**Plaa (Phospholipase A-2-activating protein), Mus musculus (entries 1 to 200 of 400)**

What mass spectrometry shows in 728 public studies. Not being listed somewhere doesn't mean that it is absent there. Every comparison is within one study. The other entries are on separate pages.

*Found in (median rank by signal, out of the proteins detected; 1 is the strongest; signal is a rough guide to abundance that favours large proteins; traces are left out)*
late 1-cell embryo  rank 95 of 5200 (2 studies, 83 to 110)
late 2-cell embryo  rank 96 of 5200 (2 studies, 88 to 100)
MII oocytes  rank 100 of 3800 (4 studies, 84 to 140)
germinal vesicle oocytes  rank 110 of 3800 (2 studies, 100 to 110)
8-cell embryo  rank 77 of 1900 (4 studies, 59 to 120)
4-cell embryo  rank 82 of 1700 (4 studies, 55 to 110)
2-cell embryo  rank 88 of 1800 (2 studies, 81 to 94)
1-cell embryo  rank 98 of 2000 (2 studies, 94 to 100)
morula  rank 110 of 2400 (4 studies, 57 to 190)
metaphase II oocytes  rank 110 of 1600 (1 study)
spermatocytes  rank 240 of 7000 (1 study)
oocytes  rank 130 of 2000 (9 studies, middle half 110 to 170)
oocytes and preimplantation embryos  rank 170 of 2600 (1 study)
spermatogonia  rank 280 of 5900 (2 studies, 230 to 320)
blastocyst  rank 260 of 4200 (5 studies, 170 to 2200)
B16-F10 cells  rank 350 of 7400 (1 study)
B16 cells  rank 310 of 5600 (1 study)
ML-1 cells  rank 380 of 7000 (1 study)
full-grown oocytes  rank 270 of 3200 (2 studies, 110 to 440)
spinal cord neural stem cells  rank 390 of 5400 (1 study)
cortical astrocytes  rank 460 of 6500 (1 study)
spinal cord stem cell cultures  rank 410 of 4900 (1 study)
lymph node T cells  rank 500 of 7000 (1 study)
peritoneal mast cells  rank 420 of 4700 (1 study)
embryo  rank 450 of 5400 (2 studies, 140 to 770)
naive CD4+ T cells  rank 400 of 3500 (4 studies, 240 to 770)
embryo head  rank 600 of 7400 (1 study)
LLC cells  rank 520 of 5500 (1 study)
N9 microglia  rank 580 of 6300 (1 study)
gastruloids  rank 550 of 5000 (1 study)
reticulocytes  rank 360 of 2000 (1 study)
cortical neurons (Mus musculus with West Nile virus)  rank 560 of 4800 (1 study)
IMG microglial cells  rank 710 of 7700 (2 studies, 600 to 810)
posterior presomitic mesoderm  rank 700 of 7400 (1 study)
somites  rank 710 of 7500 (1 study)
B cells  rank 640 of 6000 (3 studies, 410 to 670)
lung adenocarcinoma cells  rank 620 of 5500 (1 study)
spleen B cells  rank 640 of 5900 (2 studies, 630 to 650)
NSC-34 cells  rank 660 of 6300 (1 study)
naive CD8+ T cells  rank 580 of 4700 (2 studies, 560 to 590)
anterior presomitic mesoderm  rank 760 of 7500 (1 study)
activated CD4+ T cells  rank 610 of 4600 (2 studies, 510 to 710)
testis  rank 650 of 5200 (9 studies, middle half 440 to 740)
activated B cells  rank 790 of 7800 (2 studies, 600 to 980)
MutuDC cells  rank 730 of 6400 (1 study)
spleen T cells  rank 520 of 3300 (1 study)
MH22a cells  rank 730 of 6300 (1 study)
colon epithelial cells  rank 710 of 5800 (4 studies, 530 to 1800)
KPK cells  rank 570 of 3700 (1 study)
cultured hippocampal neurons  rank 620 of 4400 (1 study)
granulosa cells  rank 540 of 3200 (1 study)
round spermatids  rank 740 of 6100 (2 studies, 480 to 1000)
diaphragm  rank 750 of 6100 (1 study)
thalamus  rank 920 of 8800 (1 study)
peripheral nerve  rank 530 of 2900 (1 study)
blood progenitor cells  rank 890 of 8300 (1 study)
muscle satellite cells  rank 510 of 2700 (1 study)
NIH-3T3 cells  rank 710 of 4900 (7 studies, 470 to 1100)
Th2 cells  rank 860 of 7200 (2 studies, 760 to 970)
liver sinusoidal endothelial cells  rank 830 of 6500 (1 study)
lens fiber cells  rank 500 of 2300 (1 study)
skin fibroblasts  rank 810 of 5400 (1 study)
fibroblasts  rank 880 of 6400 (2 studies, 780 to 980)
mini-oocytes  rank 860 of 6000 (1 study)
tenocytes  rank 880 of 6200 (1 study)
pluripotent stem cells  rank 940 of 7000 (1 study)
retinal progenitor cells  rank 780 of 4700 (1 study)
E0771 cells  rank 880 of 6000 (1 study)
MEF cells  rank 810 of 5100 (1 study)
heart left ventricle  rank 740 of 4200 (5 studies, 520 to 1300)
CD8+ T cells  rank 920 of 6500 (15 studies, middle half 830 to 1000)
LM3 cells  rank 880 of 5800 (1 study)
AML cells  rank 860 of 5600 (1 study)
embryonic stem cells  rank 820 of 5000 (25 studies, middle half 590 to 1100)
activated splenocytes  rank 820 of 5000 (1 study)
forebrain  rank 1000 of 7600 (1 study)
lens  rank 650 of 3100 (2 studies, 510 to 790)
bEnd.3 cells  rank 860 of 5300 (2 studies, 600 to 1100)
MPC3 cells  rank 590 of 2500 (1 study)
head  rank 900 of 5800 (1 study)
KP-1 cells  rank 720 of 3600 (1 study)
cytotoxic T cells  rank 970 of 6600 (5 studies, 840 to 1000)
Th17 cells  rank 810 of 4600 (2 studies, 780 to 840)
rectus femoris muscle  rank 630 of 2700 (1 study)
Ba/F3 cells  rank 850 of 4900 (3 studies, 740 to 880)
bone marrow pro/pre-B cells  rank 790 of 4200 (1 study)
preosteoclasts  rank 910 of 5600 (1 study)
soleus muscle  rank 830 of 4500 (6 studies, 730 to 2200)
neocortex  rank 890 of 5100 (1 study)
BV-2 cells  rank 970 of 6000 (5 studies, 540 to 2300)
CD4+ T cells  rank 980 of 6100 (9 studies, middle half 790 to 1300)
adipose tissue  rank 1000 of 6500 (1 study)
lung fibroblasts  rank 1100 of 7100 (1 study)
γδT17 cells  rank 1000 of 6100 (1 study)
ovary  rank 1100 of 6900 (2 studies, 700 to 1500)
pericytes  rank 950 of 5000 (1 study)
CLU177 cells  rank 860 of 4100 (1 study)
thymus  rank 1200 of 7800 (3 studies, 600 to 1300)
midbrain  rank 970 of 5100 (1 study)
T cells  rank 1100 of 6100 (3 studies, 980 to 1400)
cardiomyocytes  rank 870 of 3900 (2 studies, 640 to 1100)
neural progenitor cells  rank 950 of 4600 (2 studies, 710 to 1200)
primary myoblasts  rank 1000 of 5000 (2 studies, 730 to 1300)
T-cell blasts  rank 910 of 4100 (1 study)
extensor digitorum longus muscle  rank 820 of 3400 (2 studies, 710 to 940)
prefrontal cortex  rank 1100 of 5600 (4 studies, 860 to 1200)
olfactory bulb  rank 990 of 4800 (2 studies, 650 to 1300)
natural killer cells  rank 970 of 4600 (2 studies, 640 to 1300)
NCU10K cells  rank 860 of 3600 (1 study)
spleen  rank 1200 of 6300 (12 studies, middle half 860 to 1600)
iKras PDAC cells  rank 1000 of 5100 (1 study)
colon (Mus musculus with Citrobacter rodentium)  rank 1000 of 4700 (1 study)
gastric epithelial cells  rank 970 of 4400 (1 study)
cancer-associated fibroblasts  rank 1100 of 5500 (1 study)
peritoneal exudate cells  rank 1000 of 4700 (1 study)
cortico-hippocampal neurons  rank 910 of 3800 (1 study)
dendritic cells  rank 350 of 560 (1 study)
liver endothelial cells  rank 950 of 4100 (1 study)
kidney medullary cells  rank 970 of 4200 (1 study)
CGR8 cells  rank 1200 of 6000 (1 study)
frontal cortex  rank 1100 of 5400 (2 studies, 650 to 1600)
embryonic fibroblasts  rank 1100 of 5300 (24 studies, middle half 840 to 1300)
preCFU-E bone marrow progenitors  rank 1000 of 4400 (1 study)
leukemia stem cells  rank 1200 of 6100 (2 studies, 830 to 1600)
Pfa1 cells  rank 990 of 4100 (1 study)
bone marrow neutrophils  rank 980 of 4000 (3 studies, 780 to 1800)
cortical neurons  rank 1100 of 4900 (9 studies, middle half 900 to 1200)
cortical cultures (Mus musculus with Human alphaherpesvirus 1)  rank 1000 of 4100 (1 study)
Neuro-2a cells  rank 1300 of 6900 (3 studies, 1000 to 2800)
bone marrow inflammatory monocytes  rank 1300 of 6700 (1 study)
Hoxb8 progenitor cells  rank 1100 of 4800 (1 study)
C2C12 cells  rank 1200 of 6100 (2 studies, 1200 to 1300)
bone marrow-derived macrophages  rank 1200 of 5600 (10 studies, middle half 920 to 1400)
glomeruli  rank 1600 of 9700 (1 study)
kidney glomerulus  rank 1500 of 8800 (1 study)
pancreatic islets  rank 1200 of 5700 (6 studies, 750 to 1900)
thoracic aorta  rank 1500 of 7900 (1 study)
lineage-negative bone marrow cells  rank 1100 of 4000 (1 study)
reprogrammed hepatocytes  rank 1000 of 3800 (1 study)
preMegE bone marrow progenitors  rank 1100 of 4200 (1 study)
corpus callosum  rank 1200 of 5100 (2 studies, 900 to 1500)
AML12 cells  rank 1100 of 4100 (3 studies, 990 to 2000)
immortalized macrophages  rank 1200 of 4900 (1 study)
neural stem cells  rank 1100 of 4000 (3 studies, 990 to 1300)
hippocampal neurons  rank 1500 of 7300 (2 studies, 1200 to 1800)
bone marrow monocytes  rank 1100 of 4100 (1 study)
RAW264.7 cells  rank 1300 of 5300 (3 studies, 790 to 1800)
striatum  rank 1300 of 5700 (7 studies, 640 to 2200)
left atrium  rank 1300 of 5300 (2 studies, 970 to 1500)
lung neutrophils  rank 1100 of 4000 (2 studies, 750 to 1400)
cultured microglia  rank 1500 of 7000 (1 study)
embryonic cerebral cortex  rank 1400 of 6200 (2 studies, 1100 to 1600)
spinal cord macrophages  rank 1600 of 8400 (1 study)
pancreas  rank 1200 of 4800 (4 studies, 640 to 2600)
alveolar type 2 cells  rank 1100 of 3700 (1 study)
right atrium  rank 1300 of 5500 (2 studies, 1100 to 1600)
muscle  rank 1100 of 3500 (2 studies, 920 to 1200)
gonadal adipose tissue  rank 1400 of 6400 (1 study)
cortical cultures  rank 1200 of 4200 (1 study)
cardiac outflow tract  rank 1400 of 6200 (1 study)
alveolar macrophages  rank 1100 of 4000 (1 study)
heart  rank 1200 of 4000 (28 studies, middle half 1000 to 1500)
lung tumor  rank 1300 of 5000 (2 studies, 1200 to 1400)
lung tumor-derived cells  rank 780 of 1800 (1 study)
calvarial osteoblasts  rank 1300 of 4800 (1 study)
pre-B cells  rank 1000 of 3000 (2 studies, 880 to 1100)
flexor digitorum brevis muscle  rank 750 of 1700 (1 study)
small intestine  rank 1400 of 6000 (2 studies, 1300 to 1600)
nucleus pulposus  rank 1200 of 4300 (1 study)
podocytes  rank 1400 of 5500 (2 studies)
right ventricle  rank 1300 of 4800 (4 studies, 660 to 1400)
tail tendon  rank 900 of 2300 (1 study)
distal colon  rank 1400 of 6000 (1 study)
lacrimal gland  rank 720 of 1500 (1 study)
neural retina  rank 1500 of 6200 (2 studies, 1300 to 1700)
inhibitory forebrain neurons  rank 1200 of 3800 (1 study)
pancreatic cancer organoids  rank 1400 of 5100 (1 study)
Pfa1 embryonic fibroblasts  rank 1000 of 2800 (1 study)
dorsal root ganglion  rank 1700 of 7900 (3 studies, 1400 to 1900)
mammary tumor cells  rank 1000 of 2700 (1 study)
gonadal white adipocytes  rank 1700 of 7600 (1 study)
left ventricle  rank 1300 of 4700 (6 studies, 730 to 1500)
marginal zone B cells  rank 1400 of 4900 (1 study)
splenic marginal zone B cells  rank 1400 of 4900 (1 study)
primary neurons  rank 1900 of 9200 (1 study)
glomerular endothelial cells  rank 1200 of 4000 (1 study)
ileum  rank 1500 of 6100 (1 study)
proximal colon  rank 1500 of 5900 (1 study)
muscle stem cells  rank 1500 of 5900 (2 studies, 930 to 2100)
liver  rank 1400 of 5100 (78 studies, middle half 1100 to 1900)
paw skin  rank 1700 of 6900 (2 studies, 1500 to 1900)
skeletal muscle  rank 1200 of 3500 (14 studies, middle half 970 to 1400)
mast cells  rank 1600 of 6600 (1 study)
BMA3.1A7 cells  rank 1500 of 5500 (1 study)
blood basophils  rank 1200 of 3700 (1 study)
RAW264.7 cells (Mus musculus with Streptococcus suis)  rank 1100 of 2800 (1 study)
hepatocytes  rank 1400 of 4900 (4 studies, 1000 to 3300)
kidney  rank 1500 of 5200 (23 studies, middle half 1300 to 1800)
subcutaneous white adipose tissue  rank 1600 of 6100 (3 studies, 1400 to 2300)
cortical thymic epithelial cells  rank 1100 of 2900 (1 study)